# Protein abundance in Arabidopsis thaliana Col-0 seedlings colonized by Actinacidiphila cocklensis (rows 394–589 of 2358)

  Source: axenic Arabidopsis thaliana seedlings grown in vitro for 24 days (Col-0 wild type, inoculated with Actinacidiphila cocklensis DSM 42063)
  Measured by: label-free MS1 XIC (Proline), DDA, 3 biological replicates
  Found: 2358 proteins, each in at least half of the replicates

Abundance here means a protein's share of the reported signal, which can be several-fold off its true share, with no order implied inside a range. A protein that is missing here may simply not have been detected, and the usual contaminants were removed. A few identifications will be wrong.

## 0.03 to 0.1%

| gene | protein id | description |
| --- | --- | --- |
| ACO3 | Q9SIB9 | Aconitate hydratase 3, mitochondrial |
| AED3 | O04496 | Aspartyl protease AED3 |
| AER | Q39172 | NADPH-dependent oxidoreductase 2-alkenal reductase |
| AHA1 | P20649 | ATPase 1, plasma membrane-type |
| AHA2 | P19456 | ATPase 2, plasma membrane-type |
| ALAAT1 | F4I7I0 | Alanine aminotransferase 1, mitochondrial |
| APA1 | O65390 | Aspartic proteinase A1 |
| ASN2 | Q9LV77 | Asparagine synthetase [glutamine-hydrolyzing] 2 |
| ASP2 | P46645 | Aspartate aminotransferase, cytoplasmic isozyme 1 |
| At1g07660 | P59259 | Histone H4 |
| At1g08880 | O04848 | Probable histone H2AXa |
| At1g14810 | AT1G14810 | semialdehyde dehydrogenase family protein |
| At1g30230 | P48006 | Elongation factor 1-delta 1 |
| At1g51060 | Q9C681 | Probable histone H2A.1 |
| At1g52740 | Q9C944 | Probable histone H2A variant 3 |
| At1g67280 | Q8W593 | Probable lactoylglutathione lyase, chloroplastic |
| At1g71500 | AT1G71500 | Rieske (2Fe-2S) domain-containing protein |
| At1g76160 | AT1G76160 | SKU5 similar 5 |
| At1g78820 | Q9ZVA1 | EP1-like glycoprotein 1 |
| At1g78850 | Q9ZVA4 | EP1-like glycoprotein 3 |
| At2g38810 | Q9SII0 | Probable histone H2A variant 2 |
| At4g02530 | O22773 | Thylakoid lumenal 16.5 kDa protein, chloroplastic |
| At5g14590 | Q8LPJ5 | Isocitrate dehydrogenase [NADP], chloroplastic/mitochondrial |
| At5g27670 | Q94F49 | Probable histone H2A.5 |
| At5g59870 | Q9FJE8 | Probable histone H2A.7 |
| BCA4 | Q94CE4 | Beta carbonic anhydrase 4 |
| BGLU22 | Q9C8Y9 | Beta-glucosidase 22 |
| CAC2 | O04983 | Biotin carboxylase, chloroplastic |
| CHC1 | Q0WNJ6 | Clathrin heavy chain 1 |
| CHC2 | Q0WLB5 | Clathrin heavy chain 2 |
| CLPP4 | Q94B60 | ATP-dependent Clp protease proteolytic subunit 4, chloroplastic |
| CPN10-2 | O80504 | 10 kDa chaperonin 2, chloroplastic |
| CPX1 | Q9LR75 | Coproporphyrinogen-III oxidase 1, chloroplastic |
| CRD1 | Q9M591 | Magnesium-protoporphyrin IX monomethyl ester [oxidative] cyclase, chloroplastic |
| CURT1A | O04616 | Protein CURVATURE THYLAKOID 1A, chloroplastic |
| CYP38 | Q9SSA5 | Peptidyl-prolyl cis-trans isomerase CYP38, chloroplastic |
| DAP | Q93ZN9 | LL-diaminopimelate aminotransferase, chloroplastic |
| DHAR1 | Q9FWR4 | Glutathione S-transferase DHAR1, mitochondrial |
| DHAR3 | Q8LE52 | Glutathione S-transferase DHAR3, chloroplastic |
| DTC | Q9C5M0 | Mitochondrial dicarboxylate/tricarboxylate transporter DTC |
| ELF5A-2 | Q93VP3 | Eukaryotic translation initiation factor 5A-2 |
| FLA8 | O22126 | Fasciclin-like arabinogalactan protein 8 |
| GLN1-3 | Q9LVI8 | Glutamine synthetase cytosolic isozyme 1-3 |
| GRF10 | P48347 | 14-3-3-like protein GF14 epsilon |
| GRF7 | Q96300 | 14-3-3-like protein GF14 nu |
| GSH1 | P46309 | Glutamate--cysteine ligase, chloroplastic |
| HACL | Q9LF46 | 2-hydroxyacyl-CoA lyase |
| HCF244 | O65502 | Protein HIGH CHLOROPHYLL FLUORESCENCE PHENOTYPE 244, chloroplastic |
| HEME2 | O22886 | Uroporphyrinogen decarboxylase 2, chloroplastic |
| HSP70-9 | Q8GUM2 | Heat shock 70 kDa protein 9, mitochondrial |
| HSP90-7 | Q9STX5 | Endoplasmin homolog |
| HTR4 | P59169 | Histone H3.3 |
| MOD1 | Q9SLA8 | Enoyl-[acyl-carrier-protein] reductase [NADH], chloroplastic |
| MPPbeta | Q42290 | Probable mitochondrial-processing peptidase subunit beta, mitochondrial |
| MPT3 | Q9FMU6 | Mitochondrial phosphate carrier protein 3, mitochondrial |
| MSR4 | P54150 | Peptide methionine sulfoxide reductase A4, chloroplastic |
| NDPK3 | O49203 | Nucleoside diphosphate kinase III, chloroplastic/mitochondrial |
| NIT3 | P46010 | Nitrilase 3 |
| NSP1 | Q9SDM9 | Thiohydroximate-O-sulfate sulfur/sulfate-lyase (nitrile-forming) NSP1 |
| NSP4 | O04316 | Thiohydroximate-O-sulfate sulfur/sulfate-lyase (nitrile-forming) NSP4 |
| PATL2 | Q56ZI2 | Patellin-2 |
| PED1 | Q56WD9 | 3-ketoacyl-CoA thiolase 2, peroxisomal |
| PER34 | Q9SMU8 | Peroxidase 34 |
| petD | P56774 | Cytochrome b6-f complex subunit 4 |
| PGM2 | Q9M9K1 | Probable 2,3-bisphosphoglycerate-independent phosphoglycerate mutase 2 |
| PIP1-1 | P61837 | Aquaporin PIP1-1 |
| PIP1-2 | Q06611 | Aquaporin PIP1-2 |
| PMDH1 | O82399 | Malate dehydrogenase 1, peroxisomal |
| POP2 | Q94CE5 | Gamma-aminobutyrate transaminase POP2, mitochondrial |
| PSB27-1 | Q9LR64 | Photosystem II repair protein PSB27-H1, chloroplastic |
| PSBR | P27202 | Photosystem II 10 kDa polypeptide, chloroplastic |
| PUMP1 | O81845 | Mitochondrial uncoupling protein 1 |
| RABD2C | Q9SEH3 | Ras-related protein RABD2c |
| RGP1 | Q9SRT9 | UDP-arabinopyranose mutase 1 |
| RGP2 | Q9LFW1 | UDP-arabinopyranose mutase 2 |
| RPL13AB | Q9LRX8 | Large ribosomal subunit protein uL13y |
| RPL13B | P41127 | Large ribosomal subunit protein eL13z |
| RPL15 | P25873 | Large ribosomal subunit protein uL15c |
| RPL18AD | Q8L7K0 | Large ribosomal subunit protein eL20w |
| RPL34A | Q42351 | Large ribosomal subunit protein eL34z |
| RPS13 | P42732 | Small ribosomal subunit protein uS13c |
| RPS18A | P34788 | Small ribosomal subunit protein uS13z/uS13y/uS13x |
| RPS20B | Q9STY6 | Small ribosomal subunit protein uS10y |
| RPS2D | Q9SCM3 | Small ribosomal subunit protein uS5w |
| rps4 | P56799 | Small ribosomal subunit protein uS4c |
| RPS7B | Q9M885 | Small ribosomal subunit protein eS7y |
| RPS7C | Q8LD03 | Small ribosomal subunit protein eS7x |
| rps8 | P56801 | Small ribosomal subunit protein uS8c |
| RPS9 | Q9XJ27 | Small ribosomal subunit protein uS9c |
| RPS9B | Q9LXG1 | Small ribosomal subunit protein uS4z |
| SDH | Q9FJ95 | Sorbitol dehydrogenase |
| TRXM2 | Q9SEU8 | Thioredoxin M2, chloroplastic |
| VDAC1 | Q9SRH5 | Mitochondrial outer membrane protein porin 1 |
| VDAC3 | Q9SMX3 | Mitochondrial outer membrane protein porin 3 |
| VHA-C | Q9SDS7 | V-type proton ATPase subunit C |
| VHA-H | Q9LX65 | V-type proton ATPase subunit H |
| WIN1 | Q9M8M7 | Acetylornithine aminotransferase, chloroplastic/mitochondrial |

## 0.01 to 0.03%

| gene | accession | description |
| --- | --- | --- |
| ACT5 | Q8RYC2 | Putative actin-5 |
| ADF3 | Q9ZSK4 | Actin-depolymerizing factor 3 |
| ALDH7B4 | Q9SYG7 | Aldehyde dehydrogenase family 7 member B4 |
| APM1 | Q8VZH2 | Aminopeptidase M1 |
| APT1 | P31166 | Adenine phosphoribosyltransferase 1, chloroplastic |
| APX3 | Q42564 | L-ascorbate peroxidase 3 |
| APXS | Q42592 | L-ascorbate peroxidase S, chloroplastic/mitochondrial |
| At1g04420 | AT1G04420 | NAD(P)-linked oxidoreductase superfamily protein |
| At1g24360 | P33207 | 3-oxoacyl-[acyl-carrier-protein] reductase, chloroplastic |
| At1g29670 | Q9C7N4 | GDSL esterase/lipase At1g29670 |
| At1g29880 | O23627 | Glycine--tRNA ligase, mitochondrial 1 |
| At1g62780 | AT1G62780 | unknown protein |
| At1g66430 | Q9C524 | Probable fructokinase-6, chloroplastic |
| At1g75280 | P52577 | Isoflavone reductase homolog P3 |
| At2g34460 | Q8H124 | Uncharacterized protein At2g34460, chloroplastic |
| At2g35410 | AT2G35410 | RNA-binding (RRM/RBD/RNP motifs) family protein |
| At3g08740 | AT3G08740 | elongation factor P (EF-P) family protein |
| At3g24170 | P48641 | Glutathione reductase, cytosolic |
| At4g34450 | Q0WW26 | Coatomer subunit gamma |
| At5g07030 | AT5G07030 | Eukaryotic aspartyl protease family protein |
| At5g19510 | Q9SCX3 | Elongation factor 1-beta 2 |
| At5g26280 | AT5G26280 | TRAF-like family protein |
| At5g66530 | AT5G66530 | Galactose mutarotase-like superfamily protein |
| BTR1 | Q9LZ82 | Protein BTR1 |
| CAD4 | P48523 | Cinnamyl alcohol dehydrogenase 4 |
| CHLD | Q9SJE1 | Magnesium-chelatase subunit ChlD, chloroplastic |
| CLPB4 | Q8VYJ7 | Chaperone protein ClpB4, mitochondrial |
| CP33 | Q39061 | RNA-binding protein CP33, chloroplastic |
| CPN60B4 | Q9C667 | Chaperonin 60 subunit beta 4, chloroplastic |
| CRT1 | O04151 | Calreticulin-1 |
| CSY4 | P20115 | Citrate synthase 4, mitochondrial |
| DXR | Q9XFS9 | 1-deoxy-D-xylulose 5-phosphate reductoisomerase, chloroplastic |
| EMB2360 | P42770 | Glutathione reductase, chloroplastic |
| ENODL2 | Q9T076 | Early nodulin-like protein 2 |
| FFC | P37107 | Signal recognition particle subunit SRP54, chloroplastic |
| FKBP13 | Q9SCY2 | Peptidyl-prolyl cis-trans isomerase FKBP13, chloroplastic |
| GAD2 | Q42472 | Glutamate decarboxylase 2 |
| GDH3 | Q9LQL0 | Glycine cleavage system H protein 3, mitochondrial |
| GEP | Q8VZF3 | Probable glutamyl endopeptidase, chloroplastic |
| GSL-OH | Q9SKK4 | Probable 2-oxoacid dependent dioxygenase |
| GSTF6 | P42760 | Glutathione S-transferase F6 |
| GSTF7 | Q9SRY5 | Glutathione S-transferase F7 |
| GSTL3 | Q9LZ06 | Glutathione S-transferase L3 |
| GSTU20 | Q8L7C9 | Glutathione S-transferase U20 |
| GSTU24 | Q9SHH6 | Glutathione S-transferase U24 |
| HOL1 | Q0WP12 | Thiocyanate methyltransferase 1 |
| IIL1 | Q94AR8 | 3-isopropylmalate dehydratase large subunit, chloroplastic |
| IMDH3 | Q9SA14 | 3-isopropylmalate dehydrogenase 3, chloroplastic |
| JAL34 | O04310 | Jacalin-related lectin 34 |
| LAP3 | Q8RX72 | Leucine aminopeptidase 3, chloroplastic |
| LHCA1 | Q01667 | Chlorophyll a-b binding protein 6, chloroplastic |
| MET1 | Q94BS2 | Protein MET1, chloroplastic |
| MPPalpha1 | Q9ZU25 | Probable mitochondrial-processing peptidase subunit alpha-1, mitochondrial |
| MTHFR2 | O80585 | Methylenetetrahydrofolate reductase (NADH) 2 |
| NIT2 | P32962 | Nitrilase 2 |
| OOP | Q94AM1 | Organellar oligopeptidase A, chloroplastic/mitochondrial |
| OPR2 | Q8GYB8 | 12-oxophytodienoate reductase 2 |
| P23-1 | Q8L7U4 | Co-chaperone protein p23-1 |
| PAD1 | P30186 | Proteasome subunit alpha type-7-A |
| PAP3 | O82291 | Probable plastid-lipid-associated protein 3, chloroplastic |
| PAP4 | Q9LU85 | Probable plastid-lipid-associated protein 4, chloroplastic |
| PDH-E1 ALPHA | O24457 | Pyruvate dehydrogenase E1 component subunit alpha-3, chloroplastic |
| PDIL2-1 | O22263 | Protein disulfide-isomerase like 2-1 |
| PER32 | Q9LHB9 | Peroxidase 32 |
| PGDH3 | Q9LT69 | D-3-phosphoglycerate dehydrogenase 3, chloroplastic |
| PGI1 | Q8H103 | Glucose-6-phosphate isomerase 1, chloroplastic |
| PIP1-3 | Q08733 | Aquaporin PIP1-3 |
| PIP2-1 | P43286 | Aquaporin PIP2-1 |
| PKP2 | Q9FLW9 | Plastidial pyruvate kinase 2 |
| PPD6 | Q9LXX5 | PsbP domain-containing protein 6, chloroplastic |
| PPL1 | P82538 | PsbP-like protein 1, chloroplastic |
| PRF2 | Q42418 | Profilin-2 |
| psaC | P62090 | Photosystem I iron-sulfur center |
| RABD2B | Q9FPJ4 | Ras-related protein RABD2b |
| RFS6 | Q8RX87 | Probable galactinol--sucrose galactosyltransferase 6 |
| RIDA | Q94JQ4 | Reactive Intermediate Deaminase A, chloroplastic |
| RPL10AB | P59230 | Large ribosomal subunit protein uL1y |
| RPL13AA | Q9SFU1 | Large ribosomal subunit protein uL13z |
| rpl14 | P56792 | Large ribosomal subunit protein uL14c |
| RPL18AC | Q9LUD4 | Large ribosomal subunit protein eL20x |
| RPL30B | Q8VZ19 | Large ribosomal subunit protein eL30y |
| RPL30C | Q9LSA3 | Large ribosomal subunit protein eL30x |
| RPL7D | Q9LHP1 | Large ribosomal subunit protein uL30w |
| RPN6 | Q9LP45 | 26S proteasome non-ATPase regulatory subunit 11 homolog |
| RPS15A | Q08112 | Small ribosomal subunit protein uS19u |
| RPS15D | Q9FY64 | Small ribosomal subunit protein uS19x |
| RPS19A | Q9SGA6 | Small ribosomal subunit protein eS19z |
| RPS20 | Q9ASV6 | Small ribosomal subunit protein bS20c |
| RPS26B | Q8LPJ7 | Small ribosomal subunit protein eS26z |
| RPT3 | Q9SEI4 | 26S proteasome regulatory subunit 6B homolog |
| SBP2 | Q93WN0 | Selenium-binding protein 2 |
| TIC110 | Q8LPR9 | Protein TIC110, chloroplastic |
| TS1 | Q9S7B5 | Threonine synthase 1, chloroplastic |
| UBA1 | P93028 | Ubiquitin-activating enzyme E1 1 |
| UGD2 | Q9LIA8 | UDP-glucose 6-dehydrogenase 2 |
| VDAC2 | Q9FJX3 | Mitochondrial outer membrane protein porin 2 |
| VHA-a3 | Q8W4S4 | V-type proton ATPase subunit a3 |
| XYLA | Q9FKK7 | Xylose isomerase |
| YchF1 | Q9SA73 | Obg-like ATPase 1 |